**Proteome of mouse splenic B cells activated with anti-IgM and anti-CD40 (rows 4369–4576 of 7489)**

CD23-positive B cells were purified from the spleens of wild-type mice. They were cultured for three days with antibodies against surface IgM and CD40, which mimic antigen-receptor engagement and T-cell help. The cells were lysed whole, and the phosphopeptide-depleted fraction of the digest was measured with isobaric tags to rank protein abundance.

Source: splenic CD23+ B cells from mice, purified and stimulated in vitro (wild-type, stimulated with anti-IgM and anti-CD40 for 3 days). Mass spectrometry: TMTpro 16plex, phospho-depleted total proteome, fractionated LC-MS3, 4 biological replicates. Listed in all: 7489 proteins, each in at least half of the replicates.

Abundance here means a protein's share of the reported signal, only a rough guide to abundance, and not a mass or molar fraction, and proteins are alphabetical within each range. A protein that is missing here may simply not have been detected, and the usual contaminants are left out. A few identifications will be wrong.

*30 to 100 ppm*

| gene | accession |
| --- | --- |
| Aagab | Q8R2R3 |
| Aasdhppt | Q9CQF6 |
| Abl1 | P00520 |
| Acbd6 | Q9D061 |
| Acd | B2RS36 |
| Acot13 | Q9CQR4 |
| Acss2 | A2AQN4 |
| Adap1 | E9PY16 |
| Ado | Q6PDY2 |
| Aggf1 | Q7TN31 |
| Alad | Q9DD05 |
| Ap5m1 | A0A0R4J0K9 |
| Ap5z1 | Q3U829 |
| Arl14ep | Q8BIX3 |
| Arl8a | Q8VEH3 |
| Asb3 | Q9WV72 |
| Atox1 | O08997 |
| Atp6ap2 | Q1XID4 |
| Atp6v0a2 | P15920 |
| Bcl7c | O08664 |
| Bloc1s4 | Q8VED2 |
| Bloc1s6 | Q9R0C0 |
| Camk2g | Q923T9 |
| Camkk2 | Q8C078 |
| Ccdc25 | A0PK78 |
| Ccny | Q8BGU5 |
| Cd37 | Q61470 |
| Cd81 | Q3UWG5 |
| Cdca7l | Q922M5 |
| Cdin1 | Q3U4G0 |
| Cdk2ap1 | F2Z4B3 |
| Cdk8 | Q8R3L8 |
| Cdkn2aipnl | Q9D211 |
| Cfap298 | Q8BL95 |
| Cisd1 | Q91WS0 |
| Ckap2l | Q7TS74 |
| Cks1b | P61025 |
| Clasrp | Q8CFC7 |
| Cnot6 | Q8K3P5 |
| Cnot8 | Q9D8X5 |
| Cnpy2 | Q9QXT0 |
| Commd9 | Q8K2Q0 |
| Comtd1 | Q8BIG7 |
| Copz1 | Q542M2 |
| Cpox | P36552 |
| Crat | H7BX88 |
| Creld2 | Q9CYA0 |
| Crk | Q64010 |
| Csad | Q9DBE0 |
| Cstf1 | Q99LC2 |
| Ctu2 | Q3U308 |
| Cuedc2 | Q9CXX9 |
| Custos | Q3UY34 |
| D2hgdh | Q8CIM3 |
| Ddrgk1 | Q80WW9 |
| Dph1 | Q5NCQ5 |
| Dynlrb1 | A2AVR9 |
| Eloc | P83940 |
| Emc3 | Q99KI3 |
| Emc4 | Q9CZX9 |
| Endog | O08600 |
| Erh | G3UW85 |
| Esco1 | Q69Z69 |
| Ets1 | Q8BVW8 |
| Eurl | Q9D7G4 |
| Fau | A0A494BBA8 |
| Fbxl20 | Q9CZV8 |
| Fbxo7 | Q3U7U3 |
| Fdps | Q3US29 |
| Fgfr1op2 | Q9CRA9 |
| Fra10ac1 | Q8BP78 |
| Fut8 | Q9WTS2 |
| Fyn | P39688 |
| Gimap5 | Q8BWF2 |
| Gins2 | Q9D600 |
| Gm45837 | F7D3W5 |
| Gpsm1 | Q6IR34 |
| H2-Oa | Q9QWV1 |
| H2-T23 | P06339 |
| Hagh | Q99KB8 |
| Hddc2 | Q3SXD3 |
| Heatr5a | Q5PRF0 |
| Hgh1 | Q8C3I8 |
| Hhex | P43120 |
| Hsd17b7 | O88736 |
| Hsd17b8 | P50171 |
| Iap | P03975 |
| Icam2 | P35330 |
| Ift20 | Q61025 |
| Ift27 | A0A2R8VHI2 |
| Imp4 | Q8VHZ7 |
| Irak3 | Q8K4B2 |
| Jade3 | Q6IE82 |
| Kdm1b | Q8CIG3 |
| Kptn | G3X8R1 |
| Lamp1 | Q8VH34 |
| Letmd1 | Q924L1 |
| Lpcat1 | Q3TFD2 |
| Lpgat1 | Q91YX5 |
| Lrrfip2 | A0A0G2JFV5 |
| Lxn | Q14BZ3 |
| Mak16 | Q8BGS0 |
| Map2 | A0A668KLC6 |
| Mapk3 | Q63844 |
| Matk | A0A0R4J1N6 |
| Mavs | Q8VCF0 |
| Maz | A0A0U1RNL9 |
| Mdp1 | Q9D967 |
| Med30 | Q9CQI9 |
| Med6 | Q921D4 |
| Mettl15 | Q9DCL4 |
| Mettl4 | A4FTY8 |
| Mospd2 | B1AU74 |
| Mpg | Q3U1C9 |
| Mreg | Q6NVG5 |
| Mrpl23 | O35972 |
| Mrpl24 | Q9CQ06 |
| Mrpl40 | Q3UKS6 |
| Msantd2 | Q6NZR2 |
| Mterf2 | Q8BKY8 |
| Myof | A0A286YDF5 |
| Nat2 | P50295 |
| Ncdn | Q9Z0E0 |
| Ndufb11 | O09111 |
| Ndufb5 | Q8BU20 |
| Nipsnap1 | O55125 |
| Npc2 | Q3TXQ4 |
| Ntpcr | Q9CQA9 |
| Otud6b | Q8K2H2 |
| Ovca2 | Q9D7E3 |
| P06330 | P06330 |
| Phf23 | Q8BSN5 |
| Plekhg2 | G5E8T4 |
| Poglut3 | G5E897 |
| Pold4 | A0A494BBE1 |
| Polr3f | Q921X6 |
| Pop4 | Q9CR08 |
| Ppan | Q91YU8 |
| Ppp2r5e | Q61151 |
| Pptc7 | Q6NVE9 |
| Prpf38a | B2RTE3 |
| Prps2 | Q9CS42 |
| Prr14 | Q7TPN9 |
| Ptgr1 | Q91YR9 |
| Ptp4a3 | Q9D658 |
| Q8VE95 | Q8VE95 |
| R3hcc1l | Q8BJM3 |
| Rad17 | Q3UYY2 |
| Raf1 | Q99N57 |
| Rap1b | Q52L50 |
| Rap2b | Q6ZWR0 |
| Rbl2 | Q64700 |
| Rbm3 | Q8BG13 |
| Rbm8a | Q9CWZ3 |
| Reep3 | Q99KK1 |
| Rnasel | Q05921 |
| Rnf123 | Q5XPI3 |
| Rps26 | Q497N1 |
| Rrad | Q6PGA2 |
| Rsrc1 | Q9DBU6 |
| Samd1 | D3YXK1 |
| Samd4b | G5E8A7 |
| Scd1 | P13516 |
| Sco2 | Q8VCL2 |
| Scyl3 | Q9DBQ7 |
| Sdhc | Q5XK33 |
| Sf3b5 | Q923D4 |
| Sgpp1 | Q9JI99 |
| Sh3bp5 | Q9Z131 |
| Sinhcaf | Q8C8M1 |
| Slc25a22 | E9PY45 |
| Slc28a2 | O88627 |
| Slc4a7 | F8VQC9 |
| Smg9 | Q9DB90 |
| Snap29 | Q9ERB0 |
| Specc1 | A0A0J9YTU3 |
| Sra1 | Q80VJ2 |
| Stxbp1 | O08599 |
| Sumf2 | Q8BPG6 |
| Tada1 | Q99LM9 |
| Taf10 | Q8K0H5 |
| Tamm41 | G5E881 |
| Tars3 | Q8BLY2 |
| Tfeb | Q9R210 |
| Tma7 | Q8K003 |
| Tmem154 | Q8C4Q9 |
| Tollip | Q9QZ06 |
| Tpk1 | Q9R0M5 |
| Trappc3 | Q3U9K9 |
| Trim35 | Q8C006 |
| Trim59 | Q922Y2 |
| Trub2 | Q91WG3 |
| Txnrd3 | Q99MD6 |
| Ube2q2 | Q8K2Z8 |
| Uqcrb | Q9CQB4 |
| Uvssa | Q9D479 |
| Vamp7 | P70280 |
| Vps26b | Q8C0E2 |
| Wrn | O09053 |
| Xrcc4 | A0A0R4J024 |
| Xxylt1 | Q3U4G3 |
| Yipf3 | Q3UDR8 |
| Ykt6 | Q9CQW1 |
| Zbtb20 | Q8K0L9 |
| Zdhhc20 | Q5Y5T1 |
| Zfp397 | Q7TNK4 |
| Zfp62 | Q3TK98 |
| Zfpm1 | O35615 |